Title: AHA9 – ATPase 9, plasma membrane-type, Arabidopsis thaliana

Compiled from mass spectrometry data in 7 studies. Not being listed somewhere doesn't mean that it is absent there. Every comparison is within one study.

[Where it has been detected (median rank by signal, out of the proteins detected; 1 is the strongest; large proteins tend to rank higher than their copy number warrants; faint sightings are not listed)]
  mature pollen [no. 1300 of 3700 (1 study)]
  root [no. 2600 of 7300 (2 studies, 450 to 4800)]
  seed [no. 3400 of 7800 (1 study)]

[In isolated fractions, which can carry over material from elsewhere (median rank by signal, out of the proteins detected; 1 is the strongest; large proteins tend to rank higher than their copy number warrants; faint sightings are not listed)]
  leaf, membranes [no. 280 of 1500 (1 study)]
  pollen, mitochondria [no. 240 of 880 (1 study)]
  seed, polysomes [no. 1100 of 5300 (1 study)]

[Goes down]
  seeds of Arabidopsis thaliana accession Cvi-0 vs seeds of Arabidopsis thaliana accession Col-0 | Cvi-0 vs Col-0, imbibed seeds, polysomal fraction | 3.9x (n=3)